Title: OTUD4 (OTU deubiquitinase 4) in Sus scrofa

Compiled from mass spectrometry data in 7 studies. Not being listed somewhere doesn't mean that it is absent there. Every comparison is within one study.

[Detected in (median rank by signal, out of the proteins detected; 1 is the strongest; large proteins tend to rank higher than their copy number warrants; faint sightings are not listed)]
• blood plasma: no. 380 of 1000 (1 study)
• longissimus dorsi muscle: no. 940 of 5100 (1 study)
• pituitary gland: no. 2400 of 6400 (1 study)
• pancreatic ductal organoids: no. 2800 of 8300 (1 study)
• left ventricle: no. 2700 of 5000 (1 study)
• right atrium: no. 2800 of 5200 (1 study)
• left atrium: no. 2800 of 5200 (1 study)
• right ventricle: no. 2900 of 5000 (1 study)
• anterior pituitary cells: no. 3900 of 6400 (1 study)
• liver: no. 3800 of 5600 (1 study)